## Vitis vinifera VIT_11s0037g00930 (GDP-L-fucose synthase)

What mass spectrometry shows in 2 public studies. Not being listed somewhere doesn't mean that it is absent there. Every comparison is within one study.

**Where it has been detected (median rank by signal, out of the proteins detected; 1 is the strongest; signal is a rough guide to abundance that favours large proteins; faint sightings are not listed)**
berry mesocarp [rank 380 of 1400 (1 study)]
leaf petiole [rank 940 of 3900 (1 study)]
leaf petiole (Vitis vinifera with Grapevine red blotch virus) [rank 970 of 4000 (1 study)]
young leaf (Vitis vinifera with Grapevine red blotch virus) [rank 1300 of 2400 (1 study)]
leaf (Vitis vinifera with Grapevine red blotch virus) [rank 1700 of 3000 (1 study)]
young leaf [rank 1600 of 2400 (1 study)]
leaf [rank 1800 of 2900 (1 study)]